**Cep97 – Centrosomal protein 97 in Rattus norvegicus**

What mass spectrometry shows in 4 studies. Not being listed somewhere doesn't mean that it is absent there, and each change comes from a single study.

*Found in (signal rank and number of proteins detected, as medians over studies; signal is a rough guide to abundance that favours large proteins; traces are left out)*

* primitive heart tube; #3500 of 7100 (1 study)
* heart primordium; #3700 of 7200 (1 study)
* neurointermediate lobe of pituitary; #4300 of 7400 (2 studies, 4200 to 4300)
* INS-1E cells; #5900 of 10000 (1 study)

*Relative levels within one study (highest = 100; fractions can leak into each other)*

* fractions of INS-1E cells: cytoplasm 100, nucleus 38, whole 34, membranes 14

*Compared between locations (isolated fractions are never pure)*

* Rattus norvegicus INS-1E cells | cytoplasm vs total lysate | 1.9-fold higher (n=3)